Homo sapiens Protein TANC2 (TANC2) (entries 1 to 165 of 330)

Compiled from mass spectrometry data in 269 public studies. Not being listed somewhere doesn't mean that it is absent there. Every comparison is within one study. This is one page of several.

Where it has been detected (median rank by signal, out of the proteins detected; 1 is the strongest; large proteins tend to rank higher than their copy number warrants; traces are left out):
- chorionic villi; #360 of 1500 (1 study)
- iPSC-derived cortical neurons; #690 of 4600 (1 study)
- meninges; #580 of 3100 (1 study)
- skull bone marrow; #700 of 4300 (1 study)
- D283 Med cells; #1100 of 9600 (1 study)
- prefrontal cortex; #1100 of 8500 (1 study)
- white matter; #1000 of 6900 (1 study)
- renal proximal tubular epithelial cells (Homo sapiens with BK polyomavirus); #1100 of 7500 (1 study)
- renal proximal tubular epithelial cells; #1100 of 7500 (1 study)
- decidua; #570 of 1900 (1 study)
- urothelial cells (Homo sapiens with BK polyomavirus); #1200 of 7500 (1 study)
- urothelial cells; #1300 of 7500 (1 study)
- hippocampal graft (Homo sapiens with Mus musculus); #1300 of 7600 (1 study)
- SaOS-2 cells; #1300 of 7000 (1 study)
- aortic smooth muscle cells; #1100 of 5300 (1 study)
- LPS141 cells; #1300 of 6600 (1 study)
- organotypic epidermis; #1400 of 6700 (1 study)
- entorhinal cortex; #1200 of 4800 (1 study)
- iPSC-derived neural stem cells (Homo sapiens with Zika virus); #650 of 1500 (1 study)
- iPSC-derived neural stem cells; #670 of 1500 (1 study)
- skull; #1100 of 4200 (2 studies, 310 to 1900)
- skeletal muscle fibers; #970 of 2800 (2 studies, 640 to 1300)
- A-498 cells; #1600 of 7400 (1 study)
- iPSC-derived neural stem cells (Homo sapiens with Dengue virus); #720 of 1500 (1 study)
- cerebral cortex; #1500 of 5500 (3 studies, 840 to 2400)
- perirhinal cortex; #1500 of 4900 (1 study)
- transplanted colon organoids; #1900 of 6700 (1 study)
- CA1 region of hippocampus; #1700 of 5300 (1 study)
- hippocampus; #1500 of 4200 (3 studies, 1100 to 2000)
- MDA-MB-231-LM2 cells; #1800 of 5600 (1 study)
- iPSC-derived neural cells; #2200 of 8300 (1 study)
- T24 cells; #1900 of 5700 (1 study)
- kidney; #2000 of 6400 (1 study)
- premotor cortex; #1600 of 3700 (1 study)
- mesangial cells; #2200 of 6800 (1 study)
- heart left ventricle; #1300 of 2500 (1 study)
- prostate tumor xenograft; #1000 of 1500 (1 study)
- LM2 cells; #2300 of 7400 (1 study)
- induced neurons; #2200 of 6700 (4 studies, 200 to 4500)
- motor cortex; #1500 of 3000 (1 study)
- SK-BR-3 cells; #2100 of 5600 (1 study)
- temporal cortex; #2000 of 4800 (2 studies, 1800 to 2100)
- kidney tubular epithelial cells; #2700 of 9200 (1 study)
- EBC-1 cells; #2400 of 7100 (1 study)
- BT-20 cells; #2600 of 8100 (1 study)
- soleus muscle; #2200 of 5800 (1 study)
- iPSC-derived retinal pigment epithelium; #2500 of 7600 (1 study)
- cortical organoids; #2200 of 5500 (2 studies, 1100 to 3200)
- A375R cells; #2300 of 5600 (1 study)
- iPSC-derived neurons; #2600 of 6900 (3 studies, 2200 to 3500)
- frontal cortex; #1800 of 3300 (1 study)
- COR-L24 cells; #2900 of 8500 (1 study)
- MCF-7 cells; #2600 of 6600 (17 studies, middle half 1900 to 3300)
- MAST109 cells; #3000 of 8700 (1 study)
- TIG-3 cells; #2700 of 6700 (1 study)
- temporal lobe; #2000 of 3800 (1 study)
- bone marrow mesenchymal stem cells; #2900 of 7100 (1 study)
- embryoid bodies; #3300 of 8900 (1 study)
- cardiac microtissue; #2000 of 3300 (1 study)
- dentate gyrus; #2400 of 4900 (1 study)
- vertebra bone marrow; #2600 of 5400 (1 study)
- iPSC-derived dopaminergic neurons; #3400 of 8800 (1 study)
- KM12C cells; #3000 of 6800 (1 study)
- NCI-H1568 cells; #3100 of 7200 (1 study)
- SW480 cells; #2900 of 6500 (3 studies, 660 to 3000)
- bronchial epithelial cells; #2700 of 5500 (1 study)
- medulloblastoma; #3300 of 8200 (1 study)
- HFFF2 cells (Homo sapiens with Human betaherpesvirus 5); #3000 of 6800 (1 study)
- SUM159PT cells; #2900 of 6400 (3 studies, 2600 to 3400)
- medulloblastoma tumor; #3400 of 8300 (1 study)
- MCF7 and T47D cells; #3200 of 7400 (1 study)
- brain; #2700 of 5100 (3 studies, 260 to 3600)
- ARPE-19 cells; #3400 of 8300 (1 study)
- A375 cells; #3200 of 7400 (6 studies, 1600 to 5400)
- GP2d cells; #3000 of 6200 (1 study)
- KM12SM cells; #3100 of 6700 (1 study)
- osteosarcoma cells; #3200 of 7100 (1 study)
- KCNR cells; #3600 of 8700 (1 study)
- substantia nigra; #2800 of 5000 (2 studies, 2200 to 3300)
- HCT116 cells; #3300 of 7200 (9 studies, middle half 3100 to 4800)
- KBM-7 cells; #3400 of 7500 (1 study)
- breast tumor; #3200 of 6700 (1 study)
- cultured breast cell line; #3300 of 6900 (1 study)
- testis; #2400 of 3900 (2 studies, 1000 to 3900)
- luminal progenitor cells; #3000 of 5800 (1 study)
- HFFF2 cells; #3200 of 6700 (1 study)
- 2-cell embryo; #3100 of 6100 (1 study)
- bronchial epithelial cells (Homo sapiens with Severe acute respiratory syndrome-related coronavirus); #2900 of 5400 (1 study)
- WaGa cells (Homo sapiens with Merkel cell polyomavirus); #2600 of 4200 (1 study)
- cardiac organoids; #2900 of 5100 (2 studies, 1700 to 4100)
- bronchial epithelial cells (Homo sapiens with Severe acute respiratory syndrome coronavirus 2); #3000 of 5400 (1 study)
- granulosa cells; #3000 of 5200 (2 studies, 2900 to 3000)
- MRC-5 cells; #3200 of 5900 (1 study)
- keratinocytes; #2700 of 4200 (1 study)
- LX-2 cells; #3600 of 7300 (2 studies, 3500 to 3600)
- cancer cell lines; #3600 of 7300 (1 study)
- fibroblasts; #3400 of 6800 (1 study)
- vertebra; #3200 of 5700 (1 study)
- BT-549 cells; #3600 of 7200 (2 studies, 2700 to 4500)
- Mast97 cells; #4000 of 8700 (1 study)
- MIA PaCa-2 cells; #3600 of 6900 (4 studies, 1400 to 5800)
- foreskin fibroblasts; #3700 of 7200 (1 study)
- germinal vesicle oocytes; #3400 of 6000 (1 study)
- NCI-H23 cells; #3400 of 6100 (2 studies, 2300 to 4500)
- HFFF-TERT fibroblasts (Homo sapiens with Human betaherpesvirus 5); #3900 of 7800 (1 study)
- SW620 cells; #3700 of 7000 (2 studies, 2400 to 4900)
- MCF10A cells; #3700 of 6800 (4 studies, 280 to 6200)
- MD55A3 cells; #3900 of 7700 (1 study)
- limbal epithelial stem cells; #2800 of 4100 (1 study)
- SK-N-BE(2) cells; #3700 of 6800 (2 studies, 2500 to 4900)
- pancreatic tumor; #4100 of 8200 (2 studies, 4000 to 4100)
- PC-3 cells; #3900 of 7500 (3 studies, 2900 to 5000)
- BE(2)-C cells; #3900 of 7400 (1 study)
- MDA-MB-231 cells; #3700 of 6500 (12 studies, middle half 3100 to 4300)
- PSN1 cells; #4300 of 8900 (1 study)
- giant cell tumor of bone cells; #3900 of 7000 (1 study)
- A549 cells (Homo sapiens with Influenza A virus); #4400 of 8800 (2 studies, 4000 to 4700)
- glioma stem cells; #4300 of 8500 (2 studies, 4100 to 4600)
- SH-SY5Y cells; #4200 of 8000 (10 studies, middle half 3400 to 5000)
- iPSC-derived neuronal cells; #4200 of 7600 (1 study)
- telencephalic organoids; #3700 of 5900 (1 study)
- A549 cells; #4100 of 7500 (12 studies, middle half 3800 to 4600)
- osteoblasts; #4100 of 7100 (1 study)
- HAP1 cells; #4200 of 7400 (6 studies, 2100 to 4600)
- dermal microvascular endothelial cells; #3900 of 6500 (1 study)
- iPSC-derived microglia; #4000 of 6700 (2 studies, 3300 to 4700)
- lung; #4900 of 9800 (2 studies, 3500 to 6200)
- Merkel cell carcinoma xenograft tumor (Homo sapiens with Mus musculus); #5100 of 11000 (1 study)
- midbrain organoids; #3900 of 6300 (1 study)
- MDA-MB-468 cells; #4500 of 8200 (2 studies, 3100 to 5900)
- 1321N1 cells; #5200 of 11000 (1 study)
- T47D cells; #4000 of 6200 (2 studies, 3200 to 4700)
- dermal fibroblasts; #4000 of 6300 (2 studies, 2500 to 5500)
- U2OS cells; #4600 of 8000 (5 studies, 3800 to 6100)
- pelvis; #3800 of 5400 (1 study)
- lymphoma cell lines; #4900 of 9100 (1 study)
- MRC-5 cells (Homo sapiens with Simian adenovirus Y25 with Severe acute respiratory syndrome coronavirus 2); #4000 of 5900 (1 study)
- embryonic stem cells; #4900 of 8900 (1 study)
- TT cells; #4700 of 8100 (1 study)
- SK-MEL-28 cells; #5400 of 11000 (1 study)
- iPSC-derived endothelial cells; #4300 of 6700 (1 study)
- neurons; #4000 of 5800 (1 study)
- LS180 cells; #5500 of 11000 (1 study)
- SNU-423 cells; #4300 of 6600 (1 study)
- proximal tubular epithelial cells; #4200 of 6400 (1 study)
- Calu-3 cells (Homo sapiens with Severe acute respiratory syndrome coronavirus 2); #4600 of 7400 (1 study)
- MEL202 R625G-DEG cells; #4800 of 7900 (1 study)
- cultured cancer cells; #4900 of 8300 (1 study)
- pancreas; #4300 of 6400 (1 study)
- endothelial colony forming cells; #4900 of 8300 (1 study)
- HEK293 cells; #5100 of 8900 (5 studies, 4500 to 5800)
- A549-ACE2 cells (Homo sapiens with Severe acute respiratory syndrome coronavirus 2); #4300 of 6300 (1 study)
- BT-474 cells; #4800 of 7700 (2 studies, 3100 to 6500)
- mesenchymal stem cells; #4600 of 6900 (2 studies, 4200 to 5000)
- GAMG cells; #4600 of 7000 (2 studies, 4500 to 4700)
- HMC3 cells; #5000 of 8200 (1 study)
- HT-29 cells; #4800 of 7500 (1 study)
- LNCaP cells; #4400 of 6300 (1 study)
- PANC-1 cells; #4700 of 7200 (4 studies, 2100 to 5700)
- Flp-In 293 cells; #4900 of 7700 (1 study)
- colon goblet cells; #4600 of 6800 (1 study)
- HEK293T cells; #4900 of 7600 (5 studies, 3600 to 6100)
- QBI-293 cells; #4800 of 7000 (1 study)
- HEK293 Flp-In cells; #5300 of 8400 (1 study)
- NCI-H660 cells; #5600 of 9500 (1 study)